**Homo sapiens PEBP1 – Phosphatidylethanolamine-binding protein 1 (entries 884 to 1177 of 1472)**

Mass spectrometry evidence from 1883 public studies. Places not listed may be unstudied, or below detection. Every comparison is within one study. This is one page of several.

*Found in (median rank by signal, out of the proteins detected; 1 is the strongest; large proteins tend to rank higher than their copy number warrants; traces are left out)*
  uterosacral ligament: #380 of 870 (1 study)
  BT-549 cells: #1000 of 5900 (4 studies, 310 to 1500)
  urothelial tumoroids: #810 of 3800 (1 study)
  SNU-423 cells: #1100 of 6600 (1 study)
  osteoblasts: #1100 of 7100 (1 study)
  A549-hACE2 cells: #1100 of 6700 (1 study)
  synovial fluid: #290 of 490 (1 study)
  WI-38 cells: #670 of 2500 (1 study)
  myospheres: #660 of 2500 (1 study)
  NCI-H929 cells: #1200 of 8500 (1 study)
  OSU-CLL cells: #400 of 840 (1 study)
  RMG-1 cells: #690 of 2500 (1 study)
  HEK293T cells (Homo sapiens with Human immunodeficiency virus 2): #400 of 820 (1 study)
  OV81.2 cells: #1200 of 7200 (1 study)
  A549 cells (Homo sapiens with Human adenovirus C serotype 5): #1100 of 5600 (1 study)
  hair shaft: #300 of 440 (1 study)
  A549-hACE2 cells (Homo sapiens with Severe acute respiratory syndrome coronavirus 2): #1200 of 6700 (1 study)
  temporal artery: #930 of 4200 (1 study)
  occipital artery: #940 of 4200 (1 study)
  SW1710 cells: #730 of 2500 (1 study)
  1BR3-hTERT cells: #1200 of 7400 (1 study)
  embryo: #510 of 1200 (1 study)
  breast cell lines: #730 of 2300 (1 study)
  embryoid bodies: #1300 of 7200 (1 study)
  143B cells: #1000 of 4500 (1 study)
  HSMM-C3 cells: #970 of 4100 (1 study)
  placental villi (Homo sapiens with Zika virus): #860 of 3200 (1 study)
  KM12L4a cells: #1200 of 5600 (1 study)
  fibroblasts (Homo sapiens with Murine respirovirus): #1300 of 7300 (1 study)
  3D bone model: #900 of 3300 (1 study)
  hESC-derived organoids: #1300 of 7200 (1 study)
  endometrial organoids: #510 of 1100 (1 study)
  MO3.13 cells: #680 of 1800 (4 studies, 340 to 850)
  TIG-3 cells: #1300 of 6700 (1 study)
  HEK293T cells (Homo sapiens with Human immunodeficiency virus 1): #460 of 800 (1 study)
  urothelial tumor cells: #1000 of 3700 (1 study)
  gastric tumor tissue: #640 of 1500 (1 study)
  BxPC-3 cells: #970 of 3300 (3 studies, 240 to 980)
  HFFF-TERT fibroblasts (Homo sapiens with Human betaherpesvirus 5): #1500 of 7000 (2 studies, 1000 to 1900)
  Ishikawa cells: #1300 of 5400 (2 studies, 100 to 2500)
  SGBS preadipocytes: #920 of 2600 (1 study)
  BPH1 cells: #820 of 1600 (1 study)
  Hs 578T cells: #1500 of 5600 (2 studies, 1500 to 1600)
  giant cell tumor of bone cells: #1800 of 7000 (1 study)
  THP-1 macrophages (Homo sapiens with Vaccinia virus): #1800 of 7200 (1 study)
  RH36 cells: #1400 of 4300 (1 study)
  CHME3 cells: #1400 of 3800 (1 study)
  proximal tubular epithelial cells: #1800 of 6400 (1 study)
  SU.86.86 cells: #2100 of 7900 (1 study)
  renal proximal tubular epithelial cells (Homo sapiens with BK polyomavirus): #2000 of 7500 (1 study)
  renal proximal tubular epithelial cells: #2000 of 7500 (1 study)
  SCC13 cells: #1500 of 4400 (1 study)
  urothelial cells: #2100 of 7500 (1 study)
  SCC-25 cells: #1400 of 3300 (1 study)
  urothelial cells (Homo sapiens with BK polyomavirus): #2100 of 7500 (1 study)
  HLE-B3 cells: #1800 of 4600 (1 study)
  1411H cells: #1200 of 2100 (1 study)
  infected red blood cells (Plasmodium falciparum with Homo sapiens): #1200 of 1900 (1 study)
  HFF cells infected with parasites (Toxoplasma gondii with Homo sapiens): #1900 of 4000 (1 study)
  intracellular in epithelial cells (Pseudomonas aeruginosa with Homo sapiens): #2200 of 4200 (1 study)
  OV231 cells: #2900 of 7200 (1 study)
  PEO1 cells: #2900 of 6300 (1 study)
  fibroblasts (Homo sapiens with Human betaherpesvirus 5): #3100 of 6900 (1 study)
  Flp-In T-REx 293 cells: #3400 of 8300 (1 study)
  N/TERT-1 keratinocytes: #3200 of 6900 (1 study)
  iPSC-derived cardioids: #3000 of 4600 (1 study)

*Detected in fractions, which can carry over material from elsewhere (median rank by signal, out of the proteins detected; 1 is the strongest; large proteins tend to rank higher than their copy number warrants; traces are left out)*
  liver, S9 fraction: #4 of 850 (1 study)
  hippocampus, lysis buffer extract: #10 of 4300 (1 study)
  liver, RIPA-soluble fraction: #10 of 2200 (1 study)
  frontal cortex, aggregate-depleted supernatant: #9 of 1500 (1 study)
  brain white matter, myelin: #16 of 4600 (1 study)
  retina, lysis buffer extract: #17 of 4400 (1 study)
  primary hepatocytes, culture medium: #9 of 870 (1 study)
  angular gyrus, Sarkosyl-soluble fraction: #21 of 4000 (1 study)
  seminal plasma, extracellular vesicles: #18 of 2200 (1 study)
  hippocampus, RIPA buffer extract: #29 of 4200 (1 study)
  Man-13 embryonic stem cells, culture medium: #22 of 2300 (1 study)
  brain, total lysate: #16 of 1100 (1 study)
  substantia nigra, neuromelanin granules: #22 of 1800 (1 study)
  retina, RIPA buffer extract: #36 of 4600 (1 study)
  HepG2 cells, culture medium: #18 of 1100 (1 study)
  brain, extracellular matrix: #19 of 1200 (1 study)
  spinal cord, synaptoneurosomes: #42 of 5500 (1 study)
  frontal cortex, high-speed pellet: #20 of 1100 (1 study)
  Expi293F cells, extracellular vesicles: #33 of 2900 (1 study)
  LS1034 cells, culture medium: #47 of 5700 (1 study)
  white matter, extracellular vesicles: #38 of 3500 (1 study)
  brain, extracellular vesicles: #38 of 2400 (2 studies, 36 to 40)
  MDA-MB-231 cells, cytosol: #52 of 4200 (1 study)
  COLO 205 cells, culture medium: #40 of 2200 (1 study)
  neuroblastoma tumoroids, culture medium: #31 of 1200 (1 study)
  foreskin fibroblasts, cytoplasm: #68 of 5900 (1 study)
  MCF-7 cells, culture medium: #23 of 580 (1 study)
  pancreatic ductal adenocarcinoma cells, secretome: #56 of 3100 (1 study)
  SiHa cells, cytoplasm: #47 of 2200 (1 study)
  LoVo cells, culture medium: #48 of 2100 (1 study)
  amniotic epithelial cells, culture medium: #32 of 890 (1 study)
  induced pluripotent stem cells, culture medium: #46 of 1600 (1 study)
  HEK293F cells, cytosol: #64 of 2900 (1 study)
  liver, microsomes: #75 of 3800 (1 study)
  fetal cortex cerebroids, cellular CHAPS-soluble fraction: #64 of 2700 (1 study)
  HCT116 cells, culture medium: #63 of 2400 (2 studies, 52 to 74)
  SW480 cells, culture medium: #79 of 3700 (2 studies, 54 to 100)
  amniotic mesenchymal stem cells, culture medium: #41 of 970 (1 study)
  THP-1 cells, culture medium: #59 of 2000 (1 study)
  frontal cortex, sarkosyl-insoluble fraction: #52 of 1400 (2 studies, 49 to 54)
  liver, low-speed pellet: #87 of 3600 (1 study)
  tumoroids, culture medium: #40 of 760 (1 study)
  HEK293 cells, culture medium: #76 of 2500 (1 study)
  HEK293 cells, soluble fraction: #100 of 4300 (1 study)
  stomach, ultrafiltrate below 10 kDa: #66 of 1700 (1 study)
  HEK293F cells, cytoplasm: #120 of 5700 (1 study)
  HD-MB03 cells, nucleus: #77 of 2200 (1 study)
  RKO cells, culture medium: #78 of 2200 (1 study)
  C-33 A cells, cytoplasm: #80 of 2300 (1 study)
  HT-29 cells, culture medium: #78 of 2200 (1 study)
  glioblastoma cells, culture medium: #81 of 2300 (2 studies, 63 to 99)
  Caco-2 cells, culture medium: #84 of 2100 (2 studies, 52 to 120)
  breast cancer cell lines, culture medium: #71 of 1500 (1 study)
  myotubes, culture medium: #94 of 2500 (1 study)
  spinal microtissues, culture medium: #55 of 830 (1 study)
  MDS-L cells, nucleus: #94 of 2400 (1 study)
  HPDE cells, culture medium: #85 of 2000 (1 study)
  liver, RIPA-insoluble fraction: #78 of 1600 (1 study)
  A549 cells, culture medium: #110 of 2900 (2 studies, 62 to 150)
  iPSC-derived astrocytes, extracellular vesicles: #120 of 3600 (1 study)
  spinal cord, insoluble fraction: #56 of 690 (1 study)
  HepaRG cells, culture medium: #35 of 260 (1 study)
  brain microvascular endothelial cells, culture medium: #90 of 1700 (1 study)
  cerebral cortex, synaptoneurosomes: #160 of 5400 (1 study)
  KG-1a cells, SMA-resistant membranes: #120 of 2700 (1 study)
  activated naive B cells, cytoplasm: #55 of 560 (1 study)
  HEK293 cells, cytosol: #110 of 2200 (2 studies, 76 to 140)
  MIA PaCa-2 cells, culture medium: #120 of 2500 (3 studies, 110 to 170)
  cingulate gyrus, sarkosyl-insoluble fraction: #81 of 1100 (1 study)
  iPSC-derived astrocytes, extracellular vesicles (Homo sapiens with JC polyomavirus): #150 of 3600 (1 study)
  prefrontal cortex, large extracellular vesicles: #83 of 1100 (1 study)
  cerebrospinal fluid, bead-enriched fraction: #100 of 1500 (1 study)
  adipocytes, culture medium: #100 of 1600 (1 study)
  naive pluripotent stem cells, chromatin: #200 of 5600 (1 study)
  apoptotic bodies, extracellular vesicles: #120 of 2200 (1 study)
  Brodmann area 39 cortex, sarkosyl-insoluble fraction: #93 of 1200 (1 study)
  HNSCC cell lines, culture medium: #150 of 3000 (1 study)
  placenta, culture medium: #62 of 490 (1 study)
  IMR-90 cells, soluble fraction: #240 of 7100 (1 study)
  substantia nigra pars compacta, neuromelanin granules: #97 of 1200 (1 study)
  neuroblastoma xenograft, plasma membrane: #190 of 4300 (1 study)
  MDA-MB-231 cells, sheddome supernatant: #130 of 2100 (1 study)
  brain, sarkosyl-insoluble fraction: #140 of 2500 (1 study)
  prefrontal cortex, small extracellular vesicles: #61 of 440 (1 study)
  blood, depleted of abundant proteins: #82 of 710 (1 study)
  A431 cells, culture medium: #100 of 1100 (1 study)
  U937 cells, culture medium: #140 of 2100 (1 study)
  A549 cells, cytosol (Homo sapiens with Influenza A virus): #49 of 240 (1 study)
  keratinocytes, culture medium: #120 of 1400 (2 studies, 78 to 160)
  aorta, whole extract: #110 of 1200 (1 study)
  glomerulus, cellular fraction: #160 of 2300 (1 study)
  HaCaT cells, culture medium: #110 of 1100 (3 studies, 77 to 130)
  N/TERT keratinocytes, culture medium: #89 of 740 (1 study)
  3D bone model, culture medium: #160 of 2300 (1 study)
  adipose-derived mesenchymal stromal cells, culture medium: #200 of 3700 (2 studies, 100 to 300)
  stomach, ultrafiltrate fraction (<10 kDa): #67 of 410 (1 study)
  dermal fibroblasts, culture medium: #130 of 1500 (2 studies, 98 to 160)
  urine, extracellular vesicles: #110 of 1100 (11 studies, middle half 80 to 160)
  A549 cells, cytosol: #50 of 210 (1 study)
  bone marrow mesenchymal stromal cells, culture medium: #150 of 1900 (1 study)
  HUVEC, culture medium: #200 of 3100 (1 study)
  caudate nucleus, extracellular vesicles: #100 of 840 (1 study)
  kidney organoids, cellular fraction: #230 of 4100 (1 study)
  lung, soluble fraction: #170 of 2300 (1 study)
  dental pulp stem cells, culture medium: #170 of 2300 (1 study)
  iPSC-derived motor neurons, synaptosomes: #200 of 3300 (1 study)
  amniotic fluid, extracellular vesicles: #210 of 3400 (3 studies, 140 to 240)
  colorectal cancer organoids, culture medium: #220 of 3700 (1 study)
  MDA-MB-468 cells, culture medium: #180 of 2400 (1 study)
  JEG-3 cells, extracellular vesicles (Homo sapiens with Zika virus): #140 of 1600 (1 study)
  AsPC-1 cells, culture medium: #130 of 1300 (1 study)
  prefrontal cortex, extracellular vesicles: #100 of 820 (1 study)
  BxPC-3 cells, culture medium: #190 of 2600 (1 study)
  MDA-MB-231 cells, culture medium: #200 of 2700 (3 studies, 40 to 290)
  articular cartilage explants, culture medium: #81 of 460 (1 study)
  endometrial stromal cells, culture medium: #97 of 620 (1 study)
  LN-308 cells, culture medium: #130 of 1100 (1 study)
  musculoskeletal amyloidoma, Congo red-positive regions: #64 of 260 (1 study)
  IMR-5 cells, plasma membrane: #270 of 4500 (1 study)
  pancreatic stellate cells, culture medium: #190 of 2100 (1 study)
  SH-SY5Y cells, plasma membrane: #280 of 4600 (1 study)
  aorta, heparin cation exchange peak: #180 of 1900 (1 study)
  Huh7 cells, culture medium: #160 of 1400 (1 study)
  SUIT-2 cells, culture medium: #180 of 1900 (1 study)
  substantia nigra, synaptosomes: #140 of 1100 (1 study)
  JEG-3 cells, extracellular vesicles: #170 of 1600 (1 study)
  engineered vascular tissue, soluble extract: #380 of 8100 (1 study)
  neutrophils, cytosol: #170 of 1500 (1 study)
  colorectal cancer cell lines, culture medium: #280 of 4100 (1 study)
  MEG-01 cells, secretome: #210 of 2300 (1 study)
  WI-26 fibroblasts, culture medium: #200 of 2000 (1 study)
  pancreatic cancer cell lines, culture medium: #240 of 2900 (2 studies, 220 to 260)
  hippocampus, extracellular vesicles: #130 of 870 (1 study)
  NCI-H2081 cells, culture medium: #170 of 1400 (1 study)
  MHCC97L cells, culture medium: #150 of 1100 (1 study)
  THP-1 macrophages, culture medium: #140 of 970 (3 studies, 120 to 160)
  NBL-S cells, plasma membrane: #320 of 4800 (1 study)
  pancreatic cancer cells, culture medium: #170 of 1300 (1 study)
  NGP cells, plasma membrane: #350 of 5500 (1 study)
  fibroblasts, cytosol: #370 of 6100 (1 study)
  HS-5 cells, culture medium: #210 of 1900 (1 study)
  mesenchymal stem cells, culture medium: #150 of 950 (1 study)
  PANC-1 cells, culture medium: #230 of 2200 (2 studies, 190 to 280)
  KM12L4a cells, culture medium: #260 of 2700 (1 study)
  1411H cells, culture medium: #160 of 990 (1 study)
  fibroblasts, cytosol (Homo sapiens with Murine respirovirus): #380 of 5900 (1 study)
  skin, cellular extract: #190 of 1500 (1 study)
  HCT116 cells, cytoplasm: #280 of 3000 (2 studies, 100 to 460)
  stem cells from human exfoliated deciduous teeth, culture medium: #240 of 2100 (1 study)
  virions (Human betaherpesvirus 5 with Homo sapiens): #270 of 2800 (1 study)
  SK-N-BE(2)-C cells, plasma membrane: #370 of 4900 (1 study)
  MDA-MB-231 cells, exosomes: #120 of 530 (1 study)
  kidney organoids, extracellular matrix: #320 of 3500 (1 study)
  cerebral cortex, synaptosomes: #160 of 840 (1 study)
  fibroblasts, culture medium: #200 of 1300 (1 study)
  neutrophils, neutrophil extracellular traps: #140 of 640 (1 study)
  nasal epithelial cells, mucus: #350 of 4000 (1 study)
  pancreatic cancer stem cells, culture medium: #210 of 1400 (1 study)
  circulating angiogenic cells, culture medium: #190 of 1100 (1 study)
  HT-29 cells, extracellular vesicles: #270 of 2300 (1 study)
  cerebral cortex, sarkosyl-insoluble fraction: #240 of 1800 (1 study)
  monocyte-derived macrophages, culture medium: #170 of 930 (1 study)
  brain microvascular endothelial cells, extracellular vesicles: #260 of 2200 (2 studies, 260 to 270)
  salivary pellicle, pellicle: #120 of 450 (1 study)
  prostate cancer cells, culture medium: #340 of 3600 (2 studies, 150 to 530)
  lung cancer cell lines, culture medium: #370 of 4100 (1 study)
  aqueous humor, depleted of abundant proteins: #130 of 530 (1 study)
  MCF10A cells, extracellular vesicles: #190 of 1000 (3 studies, 150 to 230)
  BJ fibroblasts, protein aggregates: #220 of 1500 (1 study)
  PLB-985 cells, extracellular vesicles (Homo sapiens with Aspergillus fumigatus): #230 of 1500 (1 study)
  PLB-985 cells, extracellular vesicles: #230 of 1500 (1 study)
  HCC4018 cells, culture medium: #230 of 1500 (1 study)
  C91/PL cells, virions (Homo sapiens with Human T-lymphotropic virus 1): #270 of 2100 (1 study)
  retinal pigment epithelium, mitochondria-enriched fraction: #380 of 4100 (1 study)
  MDA-MB-231 cells, extracellular vesicles: #260 of 1800 (6 studies, 180 to 470)
  A549 cells, late endosomes (Homo sapiens with Influenza A virus): #510 of 7200 (1 study)
  MIA PaCa-2 cells, soluble fraction: #270 of 2000 (1 study)
  regulatory T cells, extracellular vesicles: #180 of 840 (1 study)
  bronchoalveolar lavage fluid, depleted of abundant proteins: #210 of 1200 (2 studies, 56 to 360)
  glioma cells, extracellular vesicles: #190 of 980 (1 study)
  trophectoderm stem cells, extracellular vesicles: #290 of 2300 (1 study)
  BJAB cells, cell surface: #190 of 940 (1 study)
  leukocyte- and platelet-rich fibrin, culture medium: #190 of 900 (1 study)
  LAPC-4 cells, extracellular vesicles: #470 of 5600 (1 study)
  kidney tubulointerstitium, cellular fraction: #280 of 2000 (1 study)
  ASC52telo cells, extracellular vesicles: #390 of 3700 (1 study)
  bronchial epithelial cells, mucus: #400 of 4000 (1 study)
  HUVEC, extracellular vesicles (Homo sapiens with Zika virus): #160 of 660 (1 study)
  cerebral organoids, extracellular vesicles: #230 of 1300 (1 study)
  cerebrospinal fluid, depleted of abundant proteins: #240 of 1400 (2 studies, 53 to 440)
  bone marrow mesenchymal stem cells, culture medium: #180 of 760 (2 studies, 170 to 190)
  gastric mucus, mucus: #200 of 970 (1 study)
  retina, extracellular vesicles: #240 of 1300 (1 study)
  H69AR cells, membranes: #190 of 830 (1 study)
  cancer-associated fibroblasts, culture medium: #430 of 4100 (1 study)
  KU812 cells, RNA-binding proteome: #250 of 1400 (1 study)
  LoVo cells, extracellular vesicles: #300 of 2000 (1 study)
  HCT116 cells, extracellular vesicles: #290 of 1800 (1 study)
  BLaER1 cells, chromatin: #470 of 4800 (1 study)
  MDA-MB-231 cells, perchloric acid-soluble fraction: #160 of 540 (1 study)
  lung, insoluble fraction: #260 of 1400 (1 study)
  skeletal muscle, mitochondria-enriched fraction: #230 of 1100 (1 study)
  dermis, salt-extractable matrix: #180 of 640 (1 study)
  amniotic fluid, depleted of abundant proteins (Homo sapiens with Human cytomegalovirus): #220 of 960 (1 study)
  iPSC-derived astrocytes, culture medium: #410 of 3100 (1 study)
  HEK293F cells, sucrose cushion pellet: #330 of 2000 (1 study)
  MDA-MB-231 cells, membranes: #480 of 4300 (1 study)
  wastewater, soluble fraction (Homo sapiens with Sus scrofa with Gallus gallus with Bos taurus with Rattus norvegicus with Mus musculus): #180 of 620 (1 study)
  A549 cells, early endosomes (Homo sapiens with Influenza A virus): #640 of 7400 (1 study)
  fibroblasts, mitochondria-enriched membranes: #420 of 3100 (1 study)
  ARPE-19 cells, extracellular vesicles: #310 of 1700 (1 study)
  H522 cells, culture medium: #270 of 1300 (1 study)
  LNCaP cells, extracellular vesicles: #480 of 3800 (1 study)
  BEAS-2B cells, cytoplasm: #480 of 3800 (1 study)
  HL-60 cells, nucleus: #330 of 1900 (1 study)
  NLF cells, plasma membrane: #520 of 4300 (1 study)
  MCF7 cells, cytosol: #220 of 810 (1 study)
  blood plasma, depleted of abundant proteins: #250 of 1000 (3 studies, 100 to 830)
  Kelly cells, plasma membrane: #460 of 3400 (1 study)
  CD4+ T cells, extracellular vesicles: #250 of 1000 (1 study)
  NB-EBC1 cells, plasma membrane: #570 of 5000 (1 study)
  PC-3 cells, extracellular vesicles: #380 of 2300 (2 studies, 210 to 560)
  MOLM-14 cells, extracellular vesicles: #430 of 2800 (1 study)
  saliva, extracellular vesicles: #270 of 1100 (1 study)
  mesenchymal stromal cells, extracellular vesicles: #390 of 2200 (1 study)
  16HBE14o- cells, extracellular vesicles: #290 of 1200 (1 study)
  HCT116 cells, membranes: #530 of 3800 (1 study)
  virions (Zaire ebolavirus with Homo sapiens): #500 of 3300 (1 study)